RPS3A Small ribosomal subunit protein eS1 in Oryza sativa [P49397]

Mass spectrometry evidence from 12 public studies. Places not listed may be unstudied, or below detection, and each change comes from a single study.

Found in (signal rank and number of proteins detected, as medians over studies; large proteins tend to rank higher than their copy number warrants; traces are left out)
  cultured cells	#110 of 1900 (1 study)
  seedling	#180 of 4200 (1 study)
  leaf	#510 of 6200 (7 studies, 68 to 4500)
  anther	#340 of 1700 (1 study)
  shoot (Oryza sativa with Rhizoctonia solani)	#580 of 4300 (1 study)
  shoot	#620 of 4300 (1 study)
  seed	#860 of 6000 (1 study)
  leaf (Oryza sativa with Magnaporthe oryzae)	#980 of 2300 (1 study)

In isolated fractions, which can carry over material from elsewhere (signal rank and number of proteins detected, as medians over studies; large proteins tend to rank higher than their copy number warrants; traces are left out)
  shoot, extracellular vesicles	#150 of 3900 (1 study)
  shoot, extracellular vesicles (Oryza sativa with Rhizoctonia solani)	#250 of 3300 (1 study)
  mature grain, starch granules	#250 of 1200 (1 study)

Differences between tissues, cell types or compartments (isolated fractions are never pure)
  seed vs leaf — Oryza sativa — 2.9× higher (n=3)